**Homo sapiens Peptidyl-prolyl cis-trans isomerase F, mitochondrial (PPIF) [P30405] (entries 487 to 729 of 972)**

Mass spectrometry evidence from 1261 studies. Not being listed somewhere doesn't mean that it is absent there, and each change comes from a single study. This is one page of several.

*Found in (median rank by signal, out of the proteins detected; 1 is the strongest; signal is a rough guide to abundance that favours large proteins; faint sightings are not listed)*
fibroblasts (Homo sapiens with Murine respirovirus); rank 2000 of 7300 (1 study)
ascending colon; rank 1100 of 2300 (1 study)
BT-474 cells; rank 1800 of 5800 (4 studies, 760 to 2200)
urinary bladder; rank 1300 of 3100 (2 studies, 890 to 1700)
sperm; rank 1400 of 3800 (4 studies, 1100 to 2800)
iPSC-derived cardiac cells; rank 1900 of 6800 (1 study)
SKM-1 cells; rank 1800 of 6000 (1 study)
T cells; rank 1500 of 4000 (5 studies, 880 to 2200)
CFPAC-1 cells; rank 1100 of 2200 (2 studies, 950 to 1200)
monocyte-derived dendritic cells; rank 1100 of 2100 (1 study)
placental villi (Homo sapiens with Zika virus); rank 1300 of 3200 (1 study)
HUVEC; rank 1900 of 6500 (5 studies, 1600 to 4000)
astrocytes; rank 1500 of 4000 (3 studies, 1300 to 1600)
iPSC-derived neural cells; rank 2100 of 8300 (1 study)
epidermis; rank 1000 of 1900 (1 study)
bone marrow plasma cells; rank 1700 of 4900 (2 studies, 1200 to 2100)
HFFF-TERT fibroblasts (Homo sapiens with Human betaherpesvirus 5); rank 2000 of 7000 (2 studies, 1200 to 2700)
ChiPS4 cells; rank 1500 of 3900 (1 study)
AGS cells; rank 1700 of 5300 (3 studies, 1300 to 2100)
MDA-MB-415 cells; rank 1500 of 4000 (1 study)
substantia nigra; rank 1700 of 5000 (2 studies, 1100 to 2200)
intestinal organoid monolayers (Homo sapiens with microbial community); rank 1900 of 6300 (1 study)
GAMG cells; rank 2000 of 7000 (2 studies, 1800 to 2200)
HPB-ALL cells; rank 1400 of 3200 (1 study)
LX-2 cells; rank 2000 of 7300 (2 studies, 980 to 3100)
bone marrow mesenchymal stem cells; rank 1800 of 5500 (2 studies, 1500 to 2100)
SW480 and SW620 cells; rank 1500 of 3700 (1 study)
1411H cells; rank 1100 of 2100 (1 study)
SeAx cells; rank 1400 of 3500 (1 study)
colon organoids; rank 1800 of 5400 (2 studies, 1500 to 2000)
HBLAK cells; rank 1200 of 2400 (1 study)
blood outgrowth endothelial cells; rank 2200 of 8300 (1 study)
intermediate monocytes; rank 1600 of 4100 (1 study)
circulating osteoprogenitor cells; rank 1300 of 2900 (1 study)
diffuse intrinsic pontine glioma cells; rank 1200 of 2600 (1 study)
RMG-1 cells; rank 1200 of 2500 (1 study)
NIH:OVCAR-3 cells; rank 1700 of 4900 (1 study)
MOLT-4 cells; rank 1800 of 5600 (2 studies, 1500 to 2200)
lymph node perfusate; rank 950 of 1500 (1 study)
mature monocyte-derived dendritic cells (Homo sapiens with human herpesvirus 2); rank 1500 of 3800 (1 study)
OCI cells; rank 1300 of 2900 (1 study)
PeTa cells; rank 1500 of 3700 (1 study)
iPSC-derived endothelial cells; rank 2000 of 6700 (1 study)
HPAC cells; rank 1200 of 2400 (3 studies, 950 to 1300)
RPMI-8226 cells; rank 2000 of 6200 (2 studies, 680 to 3200)
Panc 10.05 cells; rank 1800 of 5500 (1 study)
myotubes; rank 1300 of 2500 (3 studies, 1100 to 2600)
DKFZ-BT40 cells; rank 1900 of 5600 (1 study)
NB1 cells; rank 2300 of 8300 (2 studies, 2000 to 2600)
pancreatic stellate cells; rank 1600 of 4200 (1 study)
iPSC-derived midbrain progenitor cells; rank 2100 of 6700 (1 study)
RPTEC/TERT1 cells; rank 1500 of 3300 (2 studies, 1100 to 1800)
HGEK-16 gingival keratinocytes (Homo sapiens with Aggregatibacter aphrophilus); rank 1500 of 3300 (1 study)
Patu-T cells; rank 1300 of 2800 (1 study)
liver sinusoidal endothelial cells; rank 2100 of 6800 (1 study)
SUP-T1 cells; rank 1400 of 3100 (1 study)
GSC456 glioblastoma stem cells; rank 2100 of 7000 (1 study)
SK-OV-3 cells; rank 1600 of 3900 (5 studies, 240 to 2500)
renal proximal tubular epithelial cells (Homo sapiens with BK polyomavirus); rank 2200 of 7500 (1 study)
SU-DIPGXIII cells; rank 1300 of 2600 (1 study)
NT2 cells; rank 2000 of 6100 (2 studies, 1300 to 2700)
testis; rank 1900 of 5700 (1 study)
CuFi-5 cells; rank 1600 of 3700 (1 study)
mesangial cells; rank 2100 of 6800 (1 study)
pluripotent stem cells; rank 1900 of 5600 (1 study)
pancreatic duct-like organoids; rank 1900 of 5200 (2 studies, 1500 to 2200)
induced pluripotent stem cells; rank 2200 of 7500 (16 studies, middle half 1500 to 2800)
middle temporal gyrus; rank 1500 of 3200 (1 study)
SK-HEP-1 cells; rank 1600 of 3600 (1 study)
cerebellum; rank 1600 of 3700 (5 studies, 1300 to 1900)
Hs 766T cells; rank 1300 of 2400 (2 studies, 1200 to 1300)
proximal colon; rank 1000 of 1600 (1 study)
HMEC-1 cells; rank 1500 of 3300 (1 study)
esophagus; rank 1500 of 3400 (3 studies, 920 to 1900)
jejunal mucosa; rank 2100 of 6400 (1 study)
LM2 cells; rank 2300 of 7400 (1 study)
MRC-5 cells; rank 1800 of 4700 (2 studies, 1600 to 2000)
NCI-H1568 cells; rank 2200 of 7200 (1 study)
skin organoid epidermis; rank 2200 of 7100 (1 study)
Hs 578T cells; rank 2000 of 5800 (1 study)
osteoblasts; rank 2200 of 7100 (1 study)
MO3.13 cells; rank 1400 of 2600 (2 studies, 750 to 2000)
HGEK-16 gingival keratinocytes (Homo sapiens with Aggregatibacter actinomycetemcomitans); rank 1500 of 3300 (1 study)
pancreatic stroma; rank 1200 of 2000 (1 study)
perirhinal cortex; rank 1900 of 4900 (1 study)
renal proximal tubular epithelial cells; rank 2300 of 7500 (1 study)
HGEK-16 gingival keratinocytes (Homo sapiens with Aggregatibacter aphrophilus with Aggregatibacter actinomycetemcomitans); rank 1600 of 3300 (1 study)
2102Ep cells; rank 1500 of 3200 (1 study)
BEAS-2B cells; rank 2000 of 5200 (2 studies, 1300 to 2600)
mammary xenograft tumor (Homo sapiens with Mus musculus); rank 2500 of 8100 (1 study)
aortic endothelial cells; rank 2100 of 6100 (2 studies, 2000 to 2300)
PLB-985 cells; rank 2100 of 5900 (1 study)
brain organoids (Homo sapiens with Oropouche virus); rank 2000 of 5200 (1 study)
breast tumor; rank 1900 of 4600 (5 studies, 550 to 2800)
HFFF-TERT fibroblasts (Homo sapiens with human cytomegalovirus); rank 2400 of 7300 (1 study)
air-liquid interface bronchial epithelial cultures (Homo sapiens with Rhinovirus C); rank 1200 of 1900 (1 study)
pancreatic islets; rank 1900 of 4700 (3 studies, 630 to 2700)
SNU-387 cells; rank 2200 of 6300 (2 studies, 1300 to 3200)
RC-K8 cells; rank 2500 of 7800 (1 study)
A431/CCKBR cells; rank 1700 of 3500 (1 study)
EOL-1 cells; rank 2200 of 5900 (1 study)
SK-N-BE(2) cells (Homo sapiens with Human alphaherpesvirus 3); rank 2100 of 5600 (1 study)
nasal mucosa; rank 1800 of 4000 (1 study)
HGEK-16 gingival keratinocytes; rank 1600 of 3100 (1 study)
medulla oblongata; rank 1600 of 2900 (1 study)
UPMM3 cells; rank 1600 of 3200 (1 study)
PNT1A cells; rank 2100 of 5300 (1 study)
A549 cells (Homo sapiens with Influenza B virus); rank 2100 of 5300 (1 study)
breast; rank 2400 of 6600 (2 studies, 940 to 3800)
trophoblast stem cells; rank 2100 of 5200 (2 studies, 1600 to 2600)
3D bone model; rank 1700 of 3300 (1 study)
BT-20 cells; rank 2300 of 6000 (2 studies, 1900 to 2700)
midbrain organoids; rank 2300 of 6300 (1 study)
adipocytes; rank 1600 of 3000 (1 study)
iPSC-derived neurons; rank 2500 of 6900 (5 studies, 1200 to 3600)
uterine fluid; rank 1500 of 2400 (1 study)
trophectoderm stem cells; rank 1600 of 3000 (1 study)
iPSC-derived neuronal cells; rank 2600 of 7600 (1 study)
SW1990 cells; rank 2500 of 7000 (1 study)
pancreatic ductal adenocarcinoma xenograft (Homo sapiens with Mus musculus); rank 1600 of 2800 (1 study)
cardiac fibroblasts; rank 1900 of 3900 (1 study)
Ewing sarcoma xenograft tumors (Homo sapiens with Mus musculus); rank 2300 of 5600 (1 study)
IGROV1 cells; rank 2200 of 5200 (1 study)
HBEC3-KT cells; rank 2100 of 4600 (1 study)
occipital artery; rank 2000 of 4200 (1 study)
brainstem organoids; rank 1700 of 3000 (1 study)
NCI-H1650 cells; rank 1800 of 3300 (1 study)
dermal microvascular endothelial cells; rank 2500 of 6700 (2 studies, 1500 to 3500)
HepAD38 cells; rank 2000 of 4400 (1 study)
BeWo b30 cells; rank 2000 of 4000 (1 study)
KM12C cells; rank 2500 of 6800 (1 study)
NCI-H838 cells; rank 1700 of 3100 (1 study)
lung tumor; rank 2300 of 5700 (4 studies, 1500 to 4200)
myospheres; rank 1500 of 2500 (1 study)
WaGa cells (Homo sapiens with Merkel cell polyomavirus); rank 2000 of 4200 (1 study)
skin-derived mast cells; rank 2000 of 4100 (1 study)
blood neutrophils; rank 1800 of 3100 (5 studies, 1200 to 3000)
dermal lymphatic endothelial cells; rank 2100 of 4600 (1 study)
jejunal enteroids; rank 2600 of 6700 (1 study)
AML blasts; rank 2400 of 5800 (2 studies, 1500 to 3300)
cartilage chondrocytes; rank 1800 of 3100 (1 study)
MKL-1 cells (Homo sapiens with Merkel cell polyomavirus); rank 2000 of 3900 (1 study)
adipose-derived stem cells; rank 1800 of 3100 (1 study)
sputum; rank 1500 of 2200 (2 studies, 1200 to 1800)
foreskin fibroblasts; rank 2300 of 5100 (2 studies, 1500 to 3100)
C1R cells; rank 1500 of 2200 (1 study)
urothelial cells (Homo sapiens with BK polyomavirus); rank 2800 of 7500 (1 study)
A549 cells (Homo sapiens with Simian adenovirus Y25 with Severe acute respiratory syndrome coronavirus 2); rank 2600 of 6400 (1 study)
melanoma; rank 2800 of 7300 (3 studies, 2000 to 3500)
RERF-LC-KJ cells; rank 1900 of 3300 (1 study)
skin; rank 1900 of 3400 (4 studies, 1300 to 2800)
KURAMOCHI cells; rank 2400 of 5100 (1 study)
hepatocyte spheroids; rank 1900 of 3200 (3 studies, 740 to 2100)
HFF-1 cells (Homo sapiens with Human betaherpesvirus 5); rank 2400 of 5100 (1 study)
enteroids; rank 2700 of 6300 (1 study)
prostate cancer organoids; rank 2800 of 7100 (1 study)
mesenchymal stem cells; rank 2800 of 6900 (2 studies, 2000 to 3600)
iPS cells; rank 2200 of 4300 (3 studies, 1800 to 2700)
meibomian gland carcinoma cells; rank 2100 of 3800 (1 study)
rectal cancer; rank 2100 of 4000 (1 study)
paraganglioma; rank 2000 of 3500 (1 study)
skin fibroblasts; rank 2300 of 4500 (6 studies, 1200 to 2800)
frontal lobe; rank 1800 of 3000 (1 study)
urothelial cells; rank 2900 of 7500 (1 study)
prostate tumor orthograft (Homo sapiens with Mus musculus); rank 1800 of 3000 (1 study)
iPSC-derived podocytes; rank 2000 of 3400 (1 study)
T2 cells; rank 2300 of 4700 (1 study)
MCF7-TR cells; rank 1900 of 3100 (1 study)
neutrophils; rank 1800 of 2900 (3 studies, 350 to 2000)
alveolar type 2 epithelial cells; rank 1800 of 2600 (1 study)
naive pluripotent stem cells; rank 2300 of 4300 (1 study)
EA.hy926 cells; rank 3100 of 7900 (2 studies, 1200 to 5000)
umbilical vein endothelial cells; rank 2600 of 5400 (3 studies, 780 to 3700)
LS1034 cells; rank 3100 of 7900 (1 study)
urothelial tumor cells; rank 2100 of 3700 (1 study)
medulloblastoma; rank 3100 of 7700 (2 studies, 2200 to 4000)
synovial membrane; rank 2900 of 7000 (1 study)
colon mucosa; rank 2300 of 4200 (3 studies, 1600 to 2700)
olfactory mucosa; rank 2100 of 3300 (1 study)
embryoid bodies; rank 3100 of 7200 (1 study)
dental pulp stem cells; rank 2400 of 4400 (1 study)
pleura; rank 2700 of 5500 (1 study)
OE19 cells; rank 2100 of 3200 (1 study)
transplanted colon organoids; rank 2500 of 4700 (1 study)
1321N1 cells; rank 3800 of 11000 (1 study)
OMM2.3 cells; rank 2100 of 3300 (1 study)
memory T cells; rank 2800 of 5500 (1 study)
articular chondrocytes; rank 3200 of 7200 (1 study)
iPSC-derived cardioids; rank 2500 of 4600 (1 study)
synovial fibroblasts; rank 2400 of 4100 (2 studies, 1100 to 3700)
TT cells; rank 3400 of 8100 (1 study)
thymus; rank 2100 of 3100 (1 study)
neural stem cells; rank 3600 of 8400 (2 studies, 2500 to 4700)
urothelial tumoroids; rank 2400 of 3800 (1 study)
occipital cortex; rank 2500 of 3800 (1 study)
HL-60 cells; rank 3000 of 5700 (3 studies, 1300 to 3400)
CD4+CCR6+ T cells; rank 2800 of 5000 (1 study)
HFF cells infected with parasites (Toxoplasma gondii with Homo sapiens); rank 2600 of 4000 (1 study)
ileum; rank 2400 of 3500 (1 study)
induced neurons; rank 3600 of 7600 (3 studies, 3200 to 3900)
HCCLM3 cells; rank 3200 of 5800 (1 study)
bone marrow stromal stem cells; rank 2500 of 3700 (1 study)
cortical organoids; rank 2900 of 4900 (3 studies, 2000 to 4000)
iPSC-derived cortical neurons; rank 3100 of 5500 (2 studies, 3000 to 3200)
COR-L24 cells; rank 3900 of 8500 (1 study)
kidney tubules; rank 3000 of 5000 (1 study)
naive T cells; rank 3200 of 5400 (1 study)
KM12SM cells; rank 3500 of 6700 (1 study)
pluripotent stem cell-derived neurons; rank 2800 of 4100 (1 study)
endometrium; rank 2800 of 4000 (1 study)
medulloblastoma tumor; rank 4000 of 8300 (1 study)
bronchoalveolar lavage fluid; rank 3100 of 4600 (1 study)
TIG-3 cells; rank 3800 of 6700 (1 study)
Burkitt lymphoma tumor; rank 3200 of 4900 (1 study)
intestinal epithelial cell monolayers; rank 3500 of 5500 (1 study)
HFF-1 cells; rank 3400 of 5400 (3 studies, 2300 to 3500)
temporal cortex; rank 3600 of 5300 (1 study)
anterior lens capsule; rank 3700 of 5500 (1 study)
pelvis; rank 3700 of 5400 (1 study)
iPSC-derived dopaminergic neurons; rank 4800 of 8800 (1 study)
MFM223 and MDA-MB-231 cells; rank 4300 of 6900 (1 study)
lentoid bodies; rank 5300 of 8700 (1 study)

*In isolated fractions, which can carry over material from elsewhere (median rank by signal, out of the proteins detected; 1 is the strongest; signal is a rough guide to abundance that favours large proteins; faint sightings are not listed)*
K562 cells, mitochondria soluble fraction; rank 48 of 2200 (1 study)
liver, RIPA-soluble fraction; rank 52 of 2200 (1 study)
HEK293 cells, mitochondria; rank 80 of 3100 (6 studies, 36 to 1600)
HD-MB03 cells, nucleus; rank 100 of 2200 (1 study)
liver, RIPA-insoluble fraction; rank 98 of 1600 (1 study)
HEK293T cells, mitochondria; rank 160 of 2800 (3 studies, 100 to 190)
HCT116 cells, mitochondria; rank 99 of 1000 (1 study)
IMR-90 cells, soluble fraction; rank 260 of 7100 (1 study)
SH-SY5Y cells, mitochondria; rank 190 of 3000 (1 study)
HAP1 cells, mitochondria; rank 240 of 2700 (1 study)
THP-1 cells, culture medium; rank 200 of 2000 (1 study)
MDA-MB-231 cells, membranes; rank 310 of 4300 (1 study)
glioblastoma cells, mitochondria-associated membranes; rank 450 of 7500 (1 study)
HEK293 cells, nucleoplasm; rank 360 of 4000 (1 study)
blood plasma, extracellular vesicles; rank 260 of 2000 (4 studies, 94 to 470)
K562 cells, NP-40-soluble fraction; rank 430 of 5400 (1 study)
PC-3 cells, membranes; rank 430 of 4600 (1 study)
platelets, secretome; rank 290 of 1900 (1 study)
U2OS cells, mitochondria; rank 310 of 2100 (1 study)
HepG2 cells, culture medium; rank 230 of 1100 (1 study)
HS-5 cells, culture medium; rank 300 of 1900 (1 study)